Proteome of Tut4/7 knockout versus wild-type mouse Meis1/Hoxa9 leukemic cells

Meis1/Hoxa9-transformed mouse hematopoietic cells are a model of acute myeloid leukemia. Here cells carrying a conditional deletion of the RNA terminal uridylyl transferases Tut4 and Tut7 were compared with wild-type cells, both cultured with DMSO vehicle. TUT4 and TUT7 uridylate the 3' ends of mRNAs and microRNA precursors, influencing their decay and processing.

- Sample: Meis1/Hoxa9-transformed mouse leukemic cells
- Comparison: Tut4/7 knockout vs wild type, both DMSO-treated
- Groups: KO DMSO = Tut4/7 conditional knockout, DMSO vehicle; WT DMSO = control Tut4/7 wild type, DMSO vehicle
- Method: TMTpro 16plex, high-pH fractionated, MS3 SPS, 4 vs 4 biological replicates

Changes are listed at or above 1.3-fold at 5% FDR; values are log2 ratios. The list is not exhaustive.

Of 6201 proteins compared, none was higher and 3 lower in “KO DMSO” than in “WT DMSO”.

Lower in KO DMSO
Gene name,Log2 ratio,Replicates agreeing,q
Tut4,-4.0,4/4,0.0004
Tut7,-3.2,4/4,0.004
Commd10,-0.6,4/4,0.02

Apart from TUT4 and TUT7, which confirm the deletion, COMMD10 also falls, and only modestly. Loss of these enzymes therefore leaves most of the measured proteome of these leukemic cells steady under basal culture.